# yqfO, GTP cyclohydrolase 1 type 2 homolog in Bacillus subtilis [P54472]

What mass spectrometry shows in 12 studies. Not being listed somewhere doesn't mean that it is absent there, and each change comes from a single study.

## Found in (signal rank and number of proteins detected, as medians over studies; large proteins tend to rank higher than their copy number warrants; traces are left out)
spores and germinating cells — #400 of 1500 (1 study)
pellicle biofilm — #640 of 2500 (1 study)
spores — #530 of 1500 (2 studies, 380 to 680)
cultured cells — #570 of 1700 (8 studies, middle half 540 to 650)

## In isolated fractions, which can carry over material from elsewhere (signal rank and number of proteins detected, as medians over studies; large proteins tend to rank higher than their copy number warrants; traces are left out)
cultured cells, soluble fraction — #430 of 1700 (1 study)

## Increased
32 h vs 8 h of biofilm growth, in pellicle biofilm of Bacillus subtilis NCIB 3610: 1.5-fold (n=3)